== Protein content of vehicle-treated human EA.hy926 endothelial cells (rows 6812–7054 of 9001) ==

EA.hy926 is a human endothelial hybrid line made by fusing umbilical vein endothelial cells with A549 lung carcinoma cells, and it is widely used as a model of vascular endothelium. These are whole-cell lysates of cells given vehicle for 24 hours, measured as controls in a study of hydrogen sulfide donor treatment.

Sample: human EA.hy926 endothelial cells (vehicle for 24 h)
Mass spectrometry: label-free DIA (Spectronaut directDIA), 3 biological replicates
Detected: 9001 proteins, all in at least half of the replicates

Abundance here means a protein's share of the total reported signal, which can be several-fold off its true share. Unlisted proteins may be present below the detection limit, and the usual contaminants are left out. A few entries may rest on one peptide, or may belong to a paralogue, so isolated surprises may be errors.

Max-binding protein MNT (MNT) [Q99583]: 6.4 ppm; GATA zinc finger domain-containing protein 1 (GATAD1) [Q8WUU5]: 6.4 ppm; HAUS augmin-like complex subunit 7 (HAUS7) [Q99871]: 6.4 ppm; STE20-related kinase adapter protein alpha (STRADA) [A0A1W2PPM8]: 6.4 ppm; Speckle targeted PIP5K1A-regulated poly(A) polymerase (TUT1) [Q9H6E5]: 6.4 ppm; Sorting nexin-13 (SNX13) [Q9Y5W8]: 6.4 ppm; Lysosomal cobalamin transporter ABCD4 (ABCD4) [O14678]: 6.4 ppm; Nuclear receptor subfamily 2 group F member 6 (NR2F6) [P10588]: 6.4 ppm; Latent-transforming growth factor beta-binding protein 2 (LTBP2) [Q14767]: 6.4 ppm; Reticulon-3 (RTN3) [O95197]: 6.4 ppm; Gasdermin-C (GSDMC) [Q9BYG8]: 6.4 ppm; Protein orai-2 (ORAI2) [Q96SN7]: 6.4 ppm; Inhibin beta A chain (INHBA) [P08476]: 6.4 ppm; Max dimerization protein 4 (MXD4) [Q14582]: 6.4 ppm; Paladin (PALD1) [Q9ULE6]: 6.4 ppm; E3 ubiquitin-protein ligase MARCHF6 (MARCHF6) [O60337]: 6.4 ppm; Methyl-CpG-binding domain protein 4 (MBD4) [O95243]: 6.4 ppm; Ribosomal protein uL24-like (RPL26L1) [Q9UNX3]: 6.4 ppm; Ral GTPase activating protein catalytic subunit alpha 1 (RALGAPA1) [A0A1B0GUI1]: 6.4 ppm; H(+)/Cl(-) exchange transporter 3 (CLCN3) [P51790]: 6.4 ppm; Solute carrier family 25 member 44 (SLC25A44) [Q96H78]: 6.4 ppm; Ataxin-7 (ATXN7) [O15265]: 6.3 ppm; F-box only protein 9 (FBXO9) [Q9UK97]: 6.3 ppm; Josephin-2 (JOSD2) [Q8TAC2]: 6.3 ppm; Mediator of RNA polymerase II transcription subunit 9 (MED9) [Q9NWA0]: 6.3 ppm.
Probable RNA polymerase II nuclear localization protein SLC7A6OS (SLC7A6OS) [Q96CW6]: 6.3 ppm; N-acetylglucosamine-1-phosphotransferase subunits alpha/beta (GNPTAB) [Q3T906]: 6.3 ppm; Dipeptidyl peptidase 8 (DPP8) [Q6V1X1]: 6.3 ppm; Lysosomal-associated transmembrane protein 5 (LAPTM5) [Q13571]: 6.3 ppm; Dynein axonemal light chain 1 (DNAL1) [Q4LDG9]: 6.3 ppm; Protein lin-37 homolog (LIN37) [Q96GY3]: 6.3 ppm; Ankyrin repeat and SOCS box protein 8 (ASB8) [Q9H765]: 6.3 ppm; Tripartite motif-containing protein 2 (A0A6Q8PF18): 6.3 ppm; SOSS complex subunit B2 (NABP1/NABP2) [Q96AH0]: 6.3 ppm; Leucine-rich repeats and immunoglobulin-like domains protein 3 (LRIG3) [Q6UXM1]: 6.3 ppm; Nuclear transcription factor Y subunit gamma (NFYC) [Q13952]: 6.3 ppm; Mitochondrial intermembrane space import and assembly protein 40 (CHCHD4) [Q8N4Q1]: 6.3 ppm; Epididymis secretory sperm binding protein (IQSEC1) [A0A0C4DGT3]: 6.3 ppm; WD repeat-containing protein 37 (WDR37) [Q9Y2I8]: 6.3 ppm; Adenosine 5'-monophosphoramidase HINT3 (HINT3) [Q9NQE9]: 6.3 ppm; Atrophin-1 (ATN1) [P54259]: 6.3 ppm; Kelch-like protein 42 (KLHL42) [Q9P2K6]: 6.3 ppm; Sphingosine 1-phosphate receptor 3 (S1PR3) [Q99500]: 6.3 ppm; Transmembrane protein 94 (TMEM94) [Q12767]: 6.3 ppm; DENN domain-containing protein 1A (DENND1A) [Q8TEH3]: 6.3 ppm; Cationic amino acid transporter 2 (SLC7A2) [P52569]: 6.3 ppm; AP-4 complex subunit epsilon-1 (AP4E1) [Q9UPM8]: 6.3 ppm; Serine/threonine-protein kinase SIK3 (SIK3) [Q9Y2K2]: 6.3 ppm; Forkhead box protein P4 (FOXP4) [Q8IVH2]: 6.3 ppm; Ectoderm-neural cortex protein 1 (ENC1) [O14682]: 6.3 ppm.
cDNA FLJ53404, highly similar to Thioredoxin domain-containing protein 11 (B4DLP5): 6.3 ppm; Bridge-like lipid transfer protein family member 3B (BLTP3B) [A0JNW5]: 6.3 ppm; Male-specific lethal 1 homolog (MSL1) [Q68DK7]: 6.3 ppm; DNA repair protein RAD51 homolog 1 (RAD51) [Q06609]: 6.3 ppm; Zinc finger protein 624 (ZNF624) [Q9P2J8]: 6.3 ppm; Polypeptide N-acetylgalactosaminyltransferase 11 (GALNT11) [Q8NCW6]: 6.3 ppm; TSC22 domain family protein 3 (TSC22D3) [Q99576]: 6.3 ppm; SOSS complex subunit C (INIP) [Q9NRY2]: 6.3 ppm; TBC domain-containing protein kinase-like protein (TBCK) [Q8TEA7]: 6.3 ppm; Zinc finger protein 768 (B2RD90): 6.3 ppm; Beta-1,3-glucosyltransferase (B3GLCT) [Q6Y288]: 6.2 ppm; AT-rich interactive domain-containing protein 3A (ARID3A) [Q99856]: 6.2 ppm; Probable inactive tRNA-specific adenosine deaminase-like protein 3 (ADAT3) [Q96EY9]: 6.2 ppm; RNA-binding protein 41 (RBM41) [Q96IZ5]: 6.2 ppm; Fibronectin (B7ZLE5): 6.2 ppm; Serine/threonine-protein kinase 38 (STK38) [Q15208]: 6.2 ppm; BolA-like protein 1 (BOLA1) [Q9Y3E2]: 6.2 ppm; Nuclear factor 1 (NFIA) [A0A590UK09]: 6.2 ppm; Small ribosomal subunit protein uS14m (MRPS14) [O60783]: 6.2 ppm; Protein FAM3A (FAM3A) [P98173]: 6.2 ppm; Centrosomal protein of 89 kDa (CEP89) [Q96ST8]: 6.2 ppm; Sorting nexin-21 (SNX21) [Q969T3]: 6.2 ppm; Nuclear protein AMMECR1 (AMMECR1) [Q9Y4X0]: 6.2 ppm; Ubiquitin-protein ligase E3B (UBE3B) [Q7Z3V4]: 6.2 ppm; Centrosomal protein of 85 kDa-like (CEP85L) [Q5SZL2]: 6.2 ppm.
Caspase 10 apoptosis-related cysteine peptidase isoform 1 (CASP10) [A0A0S2Z3Z5]: 6.2 ppm; Cadherin EGF LAG seven-pass G-type receptor 1 (CELSR1) [Q9NYQ6]: 6.2 ppm; Dual serine/threonine and tyrosine protein kinase (DSTYK) [Q6XUX3]: 6.2 ppm; Protein SCAI (SCAI) [Q8N9R8]: 6.2 ppm; E3 ubiquitin-protein ligase RNF187 (RNF187) [Q5TA31]: 6.2 ppm; Transmembrane and coiled-coil domains protein 1 (TMCC1) [O94876]: 6.2 ppm; Arylsulfatase K (ARSK) [Q6UWY0]: 6.2 ppm; POC1 centriolar protein homolog A (POC1A) [Q8NBT0]: 6.2 ppm; 12S rRNA N(4)-cytidine methyltransferase METTL15 (METTL15) [A6NJ78]: 6.2 ppm; DNA polymerase beta (POLB) [P06746]: 6.2 ppm; Dimethylglycine dehydrogenase, mitochondrial (DMGDH) [Q9UI17]: 6.2 ppm; Aryl hydrocarbon receptor (AHR) [P35869]: 6.2 ppm; Ligand-dependent nuclear receptor-interacting factor 1 (LRIF1) [Q5T3J3]: 6.2 ppm; Alpha-ketoglutarate-dependent dioxygenase alkB homolog 3 (ALKBH3) [Q96Q83]: 6.2 ppm; Solute carrier organic anion transporter family member 4A1 (SLCO4A1) [Q96BD0]: 6.2 ppm; ATP synthase F(0) complex subunit f, mitochondrial (ATP5MF) [P56134]: 6.2 ppm; Growth factor receptor-bound protein 14 (GRB14) [Q14449]: 6.2 ppm; Tyrosine-protein kinase ABL2 (ABL2) [P42684]: 6.1 ppm; Vinculin (B4E3Q9): 6.1 ppm; Regulator of G-protein signaling 20 (RGS20) [O76081]: 6.1 ppm; AarF domain-containing protein kinase 1 (ADCK1) [Q86TW2]: 6.1 ppm; Glycerophosphodiester phosphodiesterase 1 (GDE1) [Q9NZC3]: 6.1 ppm; tRNA (cytosine(34)-C(5))-methyltransferase, mitochondrial (NSUN3) [Q9H649]: 6.1 ppm; Pro-neuregulin-1, membrane-bound isoform (NRG1) [Q02297]: 6.1 ppm; Methylenetetrahydrofolate reductase (NADPH) (MTHFR) [P42898]: 6.1 ppm.
cDNA FLJ54366, highly similar to Rho-GTPase-activating protein 25 (B7Z4C4): 6.1 ppm; Unconventional myosin-XVIIIb (MYO18B) [Q8IUG5]: 6.1 ppm; Elongator complex protein 5 (ELP5) [Q8TE02]: 6.1 ppm; Pantothenate kinase 3 (PANK3) [Q9H999]: 6.1 ppm; FLJ00340 protein (FLJ00340) [Q6ZMK3]: 6.1 ppm; SH3 domain-binding glutamic acid-rich-like protein 2 (SH3BGRL2) [Q9UJC5]: 6.1 ppm; Transmembrane protein 223 (TMEM223) [A0PJW6]: 6.1 ppm; Zinc finger protein 48 (ZNF48) [Q96MX3]: 6.1 ppm; Protein arginine N-methyltransferase 9 (PRMT9) [Q6P2P2]: 6.1 ppm; FUN14 domain-containing protein 1 (FUNDC1) [Q8IVP5]: 6.1 ppm; F-box/WD repeat-containing protein 9 (FBXW9) [Q5XUX1]: 6.1 ppm; Krueppel-like factor 12 (KLF12) [Q9Y4X4]: 6.1 ppm; Diacylglycerol kinase zeta (DGKZ) [Q13574]: 6.1 ppm; Syntaxin-2 (STX2) [P32856]: 6.1 ppm; Acyl-CoA 6-desaturase (FADS2) [O95864]: 6.1 ppm; Transmembrane protein 41A (TMEM41A) [Q96HV5]: 6.1 ppm; Tubulin alpha-8 chain (TUBA8) [Q9NY65]: 6.1 ppm; Tissue factor pathway inhibitor (TFPI) [P10646]: 6.1 ppm; Monoacylglycerol lipase ABHD6 (ABHD6) [Q9BV23]: 6 ppm; Dihydrolipoyllysine-residue succinyltransferase component of 2-oxoglutarate dehydrogenase complex, mitochondrial (E2k) [Q16187]: 6 ppm; Putative homeobox protein Meis3-like 1 (MEIS3P1) [A6NDR6]: 6 ppm; Proton-coupled zinc antiporter SLC30A5 (SLC30A5) [Q8TAD4]: 6 ppm; 5-azacytidine-induced protein 2 (AZI2) [Q9H6S1]: 6 ppm; DNA repair protein RAD51 homolog 2 (RAD51B) [O15315]: 6 ppm; Protein ZNF365 (ZNF365) [Q70YC5]: 6 ppm.
Codanin-1 (CDAN1) [Q8IWY9]: 6 ppm; Calcitonin gene-related peptide type 1 receptor (CALCRL) [Q16602]: 6 ppm; Zinc finger CCCH-type antiviral protein 1 isoform 4 (ZC3HAV1) [A0A514C937]: 6 ppm, detected in 2 of 3; Gigaxonin (GAN) [Q9H2C0]: 6 ppm; Vasculin (GPBP1) [Q86WP2]: 6 ppm; Sterol O-acyltransferase 1 (SOAT1) [P35610]: 6 ppm; Galectin-related protein (LGALSL) [Q3ZCW2]: 6 ppm; Peroxisomal membrane protein 2 (PXMP2) [Q9NR77]: 6 ppm; MICOS complex subunit MIC60 (B4DKR1): 6 ppm; Spermatogenesis-associated protein 2 (SPATA2) [Q9UM82]: 6 ppm; Alternative protein NCAM2 (NCAM2) [L0R512]: 6 ppm; Alternative protein CHST7 (CHST7) [L8EA50]: 6 ppm; SH2B adapter protein 1 (SH2B1) [Q9NRF2]: 6 ppm; Protein tyrosine phosphatase type IVA 2 (PTP4A2) [Q12974]: 6 ppm; Leucine-rich repeat-containing protein 1 (LRRC1) [Q9BTT6]: 6 ppm; FAST kinase domain-containing protein 1, mitochondrial (FASTKD1) [Q53R41]: 6 ppm; Potassium voltage-gated channel subfamily KQT member 5 (KCNQ5) [Q9NR82]: 6 ppm; Integral membrane protein DGCR2/IDD (DGCR2) [P98153]: 6 ppm; Insulin receptor (INSR) [P06213]: 6 ppm; BCL2/adenovirus E1B 19 kDa protein-interacting protein 2 (BNIP2) [Q12982]: 6 ppm; Shiftless antiviral inhibitor of ribosomal frameshifting protein (SHFL) [Q9NUL5]: 5.9 ppm; Heterogeneous nuclear ribonucleoprotein U (Scaffold attachment factor A), isoform CRA_a (HNRPU) [Q7Z4Q5]: 5.9 ppm, detected in 2 of 3; Origin recognition complex subunit 6 (ORC6) [Q9Y5N6]: 5.9 ppm; cDNA FLJ30033 fis, clone 3NB692001433, highly similar to HEAT repeat-containing protein 2 (B3KNN3): 5.9 ppm; Uncharacterized protein C1orf226 (C1orf226) [A1L170]: 5.9 ppm.
Heparan-alpha-glucosaminide N-acetyltransferase (HGSNAT) [Q68CP4]: 5.9 ppm; Basic helix-loop-helix ARNT-like protein 2 (BMAL2) [Q8WYA1]: 5.9 ppm; H(+)/Cl(-) exchange transporter 6 (CLCN6) [P51797]: 5.9 ppm; Ubiquitin carboxyl-terminal hydrolase 42 (USP42) [Q9H9J4]: 5.9 ppm; 8-oxo-dGDP phosphatase NUDT18 (NUDT18) [Q6ZVK8]: 5.9 ppm; Dynamin-3 (DNM3) [Q9UQ16]: 5.9 ppm, detected in 2 of 3; TM2 domain-containing protein 1 (TM2D1) [Q9BX74]: 5.9 ppm, detected in 2 of 3; Trafficking protein particle complex subunit 13 (TRAPPC13) [A5PLN9]: 5.9 ppm; Zinc finger protein with KRAB and SCAN domains 8 (ZKSCAN8) [Q15776]: 5.9 ppm; Protein NPAT (NPAT) [Q14207]: 5.9 ppm; Copper transport protein ATOX1 (ATOX1) [O00244]: 5.9 ppm; Zinc finger protein 250 (ZNF250) [P15622]: 5.9 ppm; Thialysine N-epsilon-acetyltransferase (SAT2) [Q96F10]: 5.9 ppm; Protein SFI1 homolog (SFI1) [A8K8P3]: 5.9 ppm; Intraflagellar transport protein 88 homolog (IFT88) [Q13099]: 5.9 ppm; Low density lipoprotein receptor adapter protein 1 (LDLRAP1) [Q5SW96]: 5.9 ppm; Bcl-2-like protein 12 (BCL2L12) [Q9HB09]: 5.9 ppm; ADP-ribosylation factor-like protein 6 (ARL6) [Q9H0F7]: 5.9 ppm; GTPase IMAP family member 4 (GIMAP4) [Q9NUV9]: 5.9 ppm; Transcription factor SOX-12 (SOX12) [O15370]: 5.9 ppm; Coiled-coil domain-containing protein 102A (CCDC102A) [Q96A19]: 5.9 ppm; Zinc finger protein 507 (ZNF507) [Q8TCN5]: 5.9 ppm; Zinc finger protein 93 (ZNF93) [P35789]: 5.9 ppm; DNA polymerase kappa (POLK) [Q9UBT6]: 5.9 ppm; C-Maf-inducing protein (CMIP) [Q8IY22]: 5.9 ppm.
Terminal uridylyltransferase 4 (TUT4) [Q5TAX3]: 5.9 ppm; NAD(+) kinase (A8K6D4): 5.9 ppm; Thyroid transcription factor 1-associated protein 26 (CCDC59) [Q9P031]: 5.9 ppm; Fibroblast growth factor receptor 1 (FGFR1) [P11362]: 5.9 ppm; Natural cytotoxicity triggering receptor 3 ligand 1 (NCR3LG1) [Q68D85]: 5.9 ppm, detected in 2 of 3; Cilia- and flagella-associated protein 97 (CFAP97) [Q9P2B7]: 5.9 ppm; CCR4-NOT transcription complex subunit 6 (CNOT6) [Q9ULM6]: 5.9 ppm; Glycerol kinase (GK) [P32189]: 5.9 ppm; Follistatin-related protein 5 (FSTL5) [Q8N475]: 5.9 ppm; Mitogen-activated protein kinase kinase kinase 5 (MAP3K5) [Q99683]: 5.8 ppm; DNA cross-link repair 1A protein (DCLRE1A) [Q6PJP8]: 5.8 ppm, detected in 2 of 3; RNA/RNP complex-1-interacting phosphatase (DUSP11) [O75319]: 5.8 ppm; B9 domain-containing protein 2 (B9D2) [Q9BPU9]: 5.8 ppm; 40-kDa huntingtin-associated protein (F8A1) [P23610]: 5.8 ppm; Little elongation complex subunit 2 (ICE2) [Q659A1]: 5.8 ppm; Gamma-aminobutyric acid receptor-associated protein (GABARAP) [O95166]: 5.8 ppm; Coiled-coil domain-containing protein 85C (CCDC85C) [A6NKD9]: 5.8 ppm; Nedd4 family interacting protein 2 (NDFIP2) [A0A0C4DGW0]: 5.8 ppm; Pleckstrin homology-like domain family A member 2 (PHLDA2) [Q53GA4]: 5.8 ppm; Heme A synthase COX15 (COX15) [Q7KZN9]: 5.8 ppm; Phosphatidylserine decarboxylase proenzyme, mitochondrial (PISD) [Q9UG56]: 5.8 ppm; Sushi domain-containing protein 6 (SUSD6) [Q92537]: 5.8 ppm; Ankyrin repeat domain-containing protein 54 (ANKRD54) [Q6NXT1]: 5.8 ppm; Kelch-like protein 4 (KLHL4) [Q9C0H6]: 5.8 ppm; Class E basic helix-loop-helix protein 40 (BHLHE40) [O14503]: 5.8 ppm.
Protein kintoun (DNAAF2) [Q9NVR5]: 5.8 ppm; Protein C3orf33 (C3orf33) [Q6P1S2]: 5.8 ppm; Protein mono-ADP-ribosyltransferase PARP3 (PARP3) [Q9Y6F1]: 5.8 ppm; 5'-AMP-activated protein kinase subunit gamma-3 (PRKAG3) [Q9UGI9]: 5.8 ppm; Selenocysteine lyase (SCLY) [Q96I15]: 5.8 ppm; Cysteine/serine-rich nuclear protein 2 (CSRNP2) [Q9H175]: 5.8 ppm; tRNA (cytosine(38)-C(5))-methyltransferase (TRDMT1) [O14717]: 5.8 ppm; E3 ubiquitin-protein ligase RNF130 (RNF130) [Q86XS8]: 5.8 ppm; Guanine nucleotide exchange factor for Rab-3A (RAB3IL1) [Q8TBN0]: 5.8 ppm; Motile sperm domain-containing protein 1 (MOSPD1) [Q9UJG1]: 5.8 ppm; tRNA (uracil-5-)-methyltransferase homolog B (TRMT2B) [Q96GJ1]: 5.8 ppm; Nuclear body protein SP140-like protein (SP140L) [Q9H930]: 5.8 ppm; H(+)/Cl(-) exchange transporter 5 (CLCN5) [P51795]: 5.8 ppm; Phytanoyl-CoA dioxygenase, peroxisomal (PHYH) [O14832]: 5.8 ppm; Centrosomal protein of 192 kDa (CEP192) [Q8TEP8]: 5.8 ppm; BAG family molecular chaperone regulator 1 (BAG1) [Q99933]: 5.8 ppm; E3 ubiquitin-protein ligase TRIM36 (TRIM36) [Q9NQ86]: 5.8 ppm; Protein CBFA2T2 (CBFA2T2) [O43439]: 5.8 ppm; Ankyrin repeat and BTB/POZ domain-containing protein 2 (ABTB2) [Q8N961]: 5.8 ppm; Testis-expressed protein 30 (TEX30) [Q5JUR7]: 5.8 ppm; Inositol-trisphosphate 3-kinase B (ITPKB) [P27987]: 5.8 ppm; tRNA-uridine aminocarboxypropyltransferase 2 (DTWD2) [Q8NBA8]: 5.8 ppm; FA complementation group L (FANCL) [A0A8Q3SIE7]: 5.8 ppm; All trans-polyprenyl-diphosphate synthase PDSS2 (PDSS2) [Q86YH6]: 5.8 ppm; Glucose-6-phosphate exchanger SLC37A4 (SLC37A4) [O43826]: 5.8 ppm.
BTB/POZ domain-containing protein 9 (BTBD9) [Q96Q07]: 5.8 ppm; Unconventional myosin-IXa (MYO9A) [B2RTY4]: 5.8 ppm; Lysine-specific demethylase 4A (KDM4A) [O75164]: 5.8 ppm; AF4/FMR2 family member 1 (AFF1) [P51825]: 5.7 ppm; Endosome-associated-trafficking regulator 1 (ENTR1) [Q96C92]: 5.7 ppm; Methionine--tRNA ligase, mitochondrial (MARS2) [Q96GW9]: 5.7 ppm; Phosphatidylinositol 4-phosphate 5-kinase type-1 gamma (PIP5K1C) [O60331]: 5.7 ppm; Zinc finger protein 143 (ZNF143) [P52747]: 5.7 ppm; PAN2-PAN3 deadenylation complex catalytic subunit PAN2 (PAN2) [Q504Q3]: 5.7 ppm; Polyisoprenoid diphosphate/phosphate phosphohydrolase PLPP6 (PLPP6) [Q8IY26]: 5.7 ppm; Unk like zinc finger (UNKL) [A0A0A0MRZ1]: 5.7 ppm; Putative ankyrin repeat domain-containing protein 20A4 (ANKRD20A4P) [Q4UJ75]: 5.7 ppm; WD and tetratricopeptide repeats protein 1 (WDTC1) [Q8N5D0]: 5.7 ppm; Phenylalanine--tRNA ligase, mitochondrial (FARS2) [O95363]: 5.7 ppm; Zinc finger protein 823 (ZNF823) [P16415]: 5.7 ppm; [Pyruvate dehydrogenase (acetyl-transferring)] kinase isozyme 1, mitochondrial (PDK1) [Q15118]: 5.7 ppm; Protein FAM234B (FAM234B) [A2RU67]: 5.7 ppm; Post-GPI attachment to proteins factor 6 (PGAP6) [Q9HCN3]: 5.7 ppm.